kera Keratocan in Danio rerio [Q5RI43]

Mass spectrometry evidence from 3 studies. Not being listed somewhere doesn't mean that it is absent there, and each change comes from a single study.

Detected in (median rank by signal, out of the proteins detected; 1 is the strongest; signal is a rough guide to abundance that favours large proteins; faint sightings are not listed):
- larval trunk — rank 1100 of 5700 (1 study)
- eye — rank 1100 of 2700 (1 study)
- larva — rank 1700 of 6000 (1 study)